== dis3 (Exosome complex exonuclease RRP44) in Danio rerio [E7FE01] ==

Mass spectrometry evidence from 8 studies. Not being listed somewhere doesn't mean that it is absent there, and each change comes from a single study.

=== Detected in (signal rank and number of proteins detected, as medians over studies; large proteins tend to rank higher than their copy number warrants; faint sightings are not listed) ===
- sperm; #2000 of 4700 (1 study)
- PAC2 cells; #2500 of 6400 (1 study)
- embryo; #2400 of 5700 (2 studies, 1500 to 3300)
- larval trunk; #2600 of 5700 (1 study)
- atrium; #2600 of 5300 (1 study)
- liver; #2700 of 5200 (1 study)
- larva; #3100 of 6000 (1 study)
- ventricle; #2900 of 5000 (1 study)